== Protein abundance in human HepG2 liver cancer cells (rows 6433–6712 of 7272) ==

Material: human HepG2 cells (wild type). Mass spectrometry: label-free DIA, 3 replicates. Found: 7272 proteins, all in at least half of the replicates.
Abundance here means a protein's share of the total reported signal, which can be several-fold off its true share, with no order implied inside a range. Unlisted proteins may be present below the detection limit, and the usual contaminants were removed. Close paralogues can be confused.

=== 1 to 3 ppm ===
gene,name
ABCC4,ATP-binding cassette sub-family C member 4
ABHD17B,Alpha/beta hydrolase domain-containing protein 17B
ABL2,Tyrosine-protein kinase ABL2
ACVR2A,Activin receptor type-2A
ADGRE5,Adhesion G protein-coupled receptor E5
ADNP2,Activity-dependent neuroprotector homeobox protein 2
AHCYL2,Adenosylhomocysteinase 3
ALS2,Alsin
AP4S1,AP-4 complex subunit sigma-1
APOL1,Apolipoprotein L1
ARG1,Arginase-1
ARHGAP11A,Rho GTPase-activating protein 11A
ASAH2,Neutral ceramidase
ASB3,Ankyrin repeat and SOCS box protein 3
ASPHD1,Aspartate beta-hydroxylase domain-containing protein 1
ATXN7L3,Ataxin-7-like protein 3
BARD1,BRCA1-associated RING domain protein 1
BBLN,Bublin coiled-coil protein
BCL2L11,Bcl-2-like protein 11
BCL7B,B-cell CLL/lymphoma 7 protein family member B
BCLAF3,BCLAF1 and THRAP3 family member 3
BEND7,BEN domain-containing protein 7
BIRC2,Baculoviral IAP repeat-containing protein 2
BPIFB2,BPI fold-containing family B member 2
C6orf89,Bombesin receptor-activated protein C6orf89
CADPS2,Calcium-dependent secretion activator 2
CASP1,Caspase-1
CCDC186,Coiled-coil domain-containing protein 186
CCDC71,Coiled-coil domain-containing protein 71
CD248,Endosialin
CDC42EP2,Cdc42 effector protein 2
CDC45,Cell division control protein 45 homolog
CENATAC,Centrosomal AT-AC splicing factor
CENPH,Centromere protein H
CHPF,Chondroitin sulfate synthase 2
CHTF8,Chromosome transmission fidelity protein 8 homolog
CITED4,Cbp/p300-interacting transactivator 4
CIZ1,Cip1-interacting zinc finger protein
CLK2,Dual specificity protein kinase CLK2
CLN5,Bis(monoacylglycero)phosphate synthase CLN5
CMPK2,"UMP-CMP kinase 2, mitochondrial"
CMTM6,CKLF-like MARVEL transmembrane domain-containing protein 6
COBL,Protein cordon-bleu
COL4A1,Collagen alpha-1(IV) chain
COX18,"Cytochrome c oxidase assembly protein COX18, mitochondrial"
CREB3L2,Cyclic AMP-responsive element-binding protein 3-like protein 2
CRYBG3,Very large A-kinase anchor protein
CSPP1,Centrosome and spindle pole associated protein 1
CTDSP1,Carboxy-terminal domain RNA polymerase II polypeptide A small phosphatase 1
CYFIP2,Cytoplasmic FMR1-interacting protein 2
DHX30,ATP-dependent RNA helicase DHX30
DIPK2A,Divergent protein kinase domain 2A
DNA2,DNA replication ATP-dependent helicase/nuclease DNA2
DNMBP,Dynamin-binding protein
DOCK5,Dedicator of cytokinesis protein 5
DOCK6,Dedicator of cytokinesis protein 6
DPH1,2-(3-amino-3-carboxypropyl)histidine synthase subunit 1
DPH6,Diphthine--ammonia ligase
DSCC1,Sister chromatid cohesion protein DCC1
ECT2,Protein ECT2
EDEM2,ER degradation-enhancing alpha-mannosidase-like protein 2
EMC6,ER membrane protein complex subunit 6
ENTPD7,Ectonucleoside triphosphate diphosphohydrolase 7
ERCC6L,DNA excision repair protein ERCC-6-like
ESCO2,N-acetyltransferase ESCO2
FAM118A,Family with sequence similarity 118 member A
FBXL18,F-box/LRR-repeat protein 18
FGD4,"FYVE, RhoGEF and PH domain-containing protein 4"
FHIP1B,FHF complex subunit HOOK-interacting protein 1B
FNIP1,Folliculin-interacting protein 1
GANAB,Neutral alpha-glucosidase AB
GARRE1,Granule associated Rac and RHOG effector protein 1
GATAD1,GATA zinc finger domain-containing protein 1
GINM1,Glycoprotein integral membrane protein 1
GK5,Glycerol kinase 5
GNA12,Guanine nucleotide-binding protein subunit alpha-12
GOLGA7,Golgin subfamily A member 7
GPR108,Protein GPR108
GRAMD1A,Protein Aster-A
GTF2H4,General transcription factor IIH subunit 4
HDAC5,Histone deacetylase 5
HDAC7,Histone deacetylase 7
HECTD4,HECT domain E3 ubiquitin protein ligase 4
HERC1,Probable E3 ubiquitin-protein ligase HERC1
HROB,Homologous recombination OB-fold protein
HUS1,Checkpoint protein HUS1
IFT122,Intraflagellar transport protein 122 homolog
IFT140,Intraflagellar transport protein 140 homolog
IFT172,Intraflagellar transport protein 172 homolog
IFT46,Intraflagellar transport protein 46 homolog
IFT88,Intraflagellar transport protein 88 homolog
IL17B,Interleukin-17B
IL17RB,Interleukin-17 receptor B
ING2,Inhibitor of growth protein 2
INO80D,INO80 complex subunit D
IRAK1,Interleukin-1 receptor-associated kinase 1
KATNAL1,Katanin p60 ATPase-containing subunit A-like 1
KDF1,Keratinocyte differentiation factor 1
KDM5C,Lysine-specific demethylase 5C
KIAA1191,Putative monooxygenase p33MONOX
KIAA1958,Uncharacterized protein KIAA1958
KIF14,Kinesin-like protein KIF14
KIF7,Kinesin-like protein KIF7
KLHL11,Kelch-like protein 11
KMT2C,Histone-lysine N-methyltransferase 2C
KXD1,KxDL motif-containing protein 1
LATS1,Serine/threonine-protein kinase LATS1
LCORL,Ligand-dependent nuclear receptor corepressor-like protein
LIN9,Protein lin-9 homolog
LMBRD1,Lysosomal cobalamin transport escort protein LMBD1
LPCAT2,Lysophosphatidylcholine acyltransferase 2
LPCAT4,Lysophospholipid acyltransferase LPCAT4
MANBA,Beta-mannosidase
MAP3K1,Mitogen-activated protein kinase kinase kinase 1
MAPK7,Mitogen-activated protein kinase 7
MAU2,MAU2 chromatid cohesion factor homolog
MED23,Mediator of RNA polymerase II transcription subunit 23
MED26,Mediator of RNA polymerase II transcription subunit 26
MED31,Mediator of RNA polymerase II transcription subunit 31
MEF2A,Myocyte-specific enhancer factor 2A
MEIS1,Homeobox protein Meis1
MFSD4B,Sodium-dependent glucose transporter 1
MIXL1,Homeobox protein MIXL1
MKNK1,MAP kinase-interacting serine/threonine-protein kinase 1
MLX,Max-like protein X
MMADHC,Cobalamin trafficking protein CblD
MOCS1,Molybdenum cofactor biosynthesis protein 1
MPZ,Myelin protein P0
MSTN,Growth/differentiation factor 8
MTMR6,"Phosphatidylinositol-3,5-bisphosphate 3-phosphatase MTMR6"
MTMR9,Myotubularin-related protein 9
MYCBP2,E3 ubiquitin-protein ligase MYCBP2
MYO15B,Unconventional myosin-XVB
NAALADL1,Aminopeptidase NAALADL1
NBEAL1,Neurobeachin-like protein 1
NECTIN3,Nectin-3
NEMP1,Nuclear envelope integral membrane protein 1
NES,Nestin
NFIC,Nuclear factor 1 C-type
NFKBIB,NF-kappa-B inhibitor beta
NINJ1,Ninjurin-1
NME3,Nucleoside diphosphate kinase 3
NUDT12,NAD-capped RNA hydrolase NUDT12
OIP5,Protein Mis18-beta
OLFML3,Olfactomedin-like protein 3
ONECUT1,Hepatocyte nuclear factor 6
OSMR,Oncostatin-M-specific receptor subunit beta
PACS2,Phosphofurin acidic cluster sorting protein 2
PALM3,Paralemmin-3
PAN2,PAN2-PAN3 deadenylation complex catalytic subunit PAN2
PAPSS2,Bifunctional 3'-phosphoadenosine 5'-phosphosulfate synthase 2
PBLD,Phenazine biosynthesis-like domain-containing protein
PCOLCE,Procollagen C-endopeptidase enhancer 1
PDE8A,"High affinity cAMP-specific and IBMX-insensitive 3',5'-cyclic phosphodiesterase 8A"
PHC1,Polyhomeotic-like protein 1
PHF19,PHD finger protein 19
PHF20,PHD finger protein 20
PHYKPL,5-phosphohydroxy-L-lysine phospho-lyase
PJA2,E3 ubiquitin-protein ligase Praja-2
PLEKHA1,Pleckstrin homology domain-containing family A member 1
PLEKHA6,Pleckstrin homology domain containing A6
PLSCR1,Phospholipid scramblase 1
POC1A,POC1 centriolar protein homolog A
POT1,Protection of telomeres protein 1
PPP1R16A,Protein phosphatase 1 regulatory subunit 16A
PPP1R3D,Protein phosphatase 1 regulatory subunit 3D
PPP2R5A,Serine/threonine-protein phosphatase 2A 56 kDa regulatory subunit alpha isoform
PROC,Vitamin K-dependent protein C
PROSER3,Proline and serine rich 3
PRPF39,Pre-mRNA-processing factor 39
PRR12,Proline-rich protein 12
PSEN2,Presenilin-2
PUSL1,tRNA pseudouridine synthase-like 1
PYM1,Partner of Y14 and mago
PYROXD1,Pyridine nucleotide-disulfide oxidoreductase domain-containing protein 1
QSER1,Glutamine and serine rich 1
RAB12,Ras-related protein Rab-12
RAB28,Ras-related protein Rab-28
RAB29,Ras-related protein Rab-7L1
RAB4B,Ras-related protein Rab-4B
RAD1,Cell cycle checkpoint protein RAD1
RAD52,DNA repair protein RAD52 homolog
RANBP6,Ran-binding protein 6
RBP2,Retinol-binding protein 2
RFNG,"Beta-1,3-N-acetylglucosaminyltransferase radical fringe"
RGPD8,RANBP2-like and GRIP domain-containing protein 8
RGS12,Regulator of G-protein signaling 12
RGS3,Regulator of G-protein signaling 3
RICTOR,Rapamycin-insensitive companion of mTOR
RIPOR1,Rho family-interacting cell polarization regulator 1
RNF11,RING finger protein 11
RNF167,E3 ubiquitin-protein ligase RNF167
RNF169,E3 ubiquitin-protein ligase RNF169
RNF185,E3 ubiquitin-protein ligase RNF185
RNF216,E3 ubiquitin-protein ligase RNF216
RNPC3,RNA-binding region-containing protein 3
RUFY2,RUN and FYVE domain-containing protein 2
RUSC1,AP-4 complex accessory subunit RUSC1
SASH1,SAM and SH3 domain-containing protein 1
SEC16B,Protein transport protein Sec16B
SELENOI,Ethanolaminephosphotransferase 1
SELENOK,Selenoprotein K
SEMA4C,Semaphorin-4C
SENP1,Sentrin-specific protease 1
SERGEF,Secretion-regulating guanine nucleotide exchange factor
SERINC5,Serine incorporator 5
SETD1B,Histone-lysine N-methyltransferase SETD1B
SETMAR,Histone-lysine N-methyltransferase SETMAR
SIDT2,SID1 transmembrane family member 2
SIPA1L3,Signal-induced proliferation-associated 1-like protein 3
SIRT3,"NAD-dependent protein deacetylase sirtuin-3, mitochondrial"
SIRT7,NAD-dependent protein deacetylase sirtuin-7
SLC2A3/SLC2A14,"Solute carrier family 2, facilitated glucose transporter member 3"
SLC30A10,Calcium/manganese antiporter SLC30A10
SLC38A2,Sodium-coupled neutral amino acid symporter 2
SMAD1,Mothers against decapentaplegic homolog 1
SMIM10L1,Small integral membrane protein 10-like protein 1
SPINT1,Kunitz-type protease inhibitor 1
SPOP,Speckle-type POZ protein
SRARP,Steroid receptor-associated and regulated protein
STARD13,StAR-related lipid transfer protein 13
SUSD2,Sushi domain-containing protein 2
TAF1C,TATA box-binding protein-associated factor RNA polymerase I subunit C
TBPL1,TATA box-binding protein-like 1
TBRG1,Transforming growth factor beta regulator 1
TBX2,T-box transcription factor TBX2
TFDP1,Transcription factor Dp-1
TFE3,Transcription factor E3
TFPT,TCF3 fusion partner
THADA,tRNA (32-2'-O)-methyltransferase regulator THADA
TIMP1,Metalloproteinase inhibitor 1
TLE5,TLE family member 5
TMBIM6,Bax inhibitor 1
TMEM132A,Transmembrane protein 132A
TMEM160,Transmembrane protein 160
TMEM161A,Transmembrane protein 161A
TMEM41B,Transmembrane protein 41B
TMEM87B,Transmembrane protein 87B
TNFAIP3,Tumor necrosis factor alpha-induced protein 3
TNK1,Non-receptor tyrosine-protein kinase TNK1
TNPO2,Transportin-2
TNS2,Tensin-2
TOR4A,Torsin-4A
TRAF3IP1,TRAF3-interacting protein 1
TRAPPC13,Trafficking protein particle complex subunit 13
TRAPPC14,Trafficking protein particle complex subunit 14
TRIM3,Tripartite motif-containing protein 3
TRIO,Triple functional domain protein
TRIT1,tRNA dimethylallyltransferase
TRNP1,TMF-regulated nuclear protein 1
TROAP,Trophinin associated protein
TSPAN14,Tetraspanin-14
TSR3,18S rRNA aminocarboxypropyltransferase
TTC7A,Tetratricopeptide repeat protein 7A
TTPA,Alpha-tocopherol transfer protein
TTPAL,Alpha-tocopherol transfer protein-like
TVP23B,Golgi apparatus membrane protein TVP23 homolog B
TWNK,Twinkle mtDNA helicase
TYK2,Non-receptor tyrosine-protein kinase TYK2
UBXN2A,UBX domain-containing protein 2A
UCK1,Uridine-cytidine kinase 1
UQCR10,Cytochrome b-c1 complex subunit 9
URB2,Unhealthy ribosome biogenesis protein 2 homolog
VCF1,Protein VCF1
WDR20,WD repeat-containing protein 20
WRN,Bifunctional 3'-5' exonuclease/ATP-dependent helicase WRN
YAE1,Protein YAE1 homolog
ZBTB1,Zinc finger and BTB domain-containing protein 1
ZBTB21,Zinc finger and BTB domain-containing protein 21
ZBTB7A,Zinc finger and BTB domain-containing protein 7A
ZBTB9,Zinc finger and BTB domain-containing protein 9
ZDHHC12,Palmitoyltransferase ZDHHC12
ZDHHC13,Palmitoyltransferase ZDHHC13
ZNF121,Zinc finger protein 121
ZNF264,Zinc finger protein 264
ZNF268,Zinc finger protein 268
ZNF335,Zinc finger protein 335
ZNF670,Zinc finger protein 670
ZSWIM8,Zinc finger SWIM domain-containing protein 8
ZZEF1,Zinc finger ZZ-type and EF-hand domain-containing protein 1